TXLNG, Gamma-taxilin isoform 1, Sus scrofa

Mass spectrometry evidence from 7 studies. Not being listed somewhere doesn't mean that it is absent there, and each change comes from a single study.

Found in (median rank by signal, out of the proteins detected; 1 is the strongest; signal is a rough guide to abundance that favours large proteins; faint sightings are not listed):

pancreas | #2900 of 6500 (2 studies, 2400 to 3500)
liver | #3500 of 5600 (1 study)
left atrium | #3600 of 5200 (1 study)
left ventricle | #3500 of 5000 (1 study)
anterior pituitary cells | #4300 of 6400 (1 study)
pituitary gland | #4400 of 6400 (1 study)
pancreatic ductal organoids | #5300 of 8300 (1 study)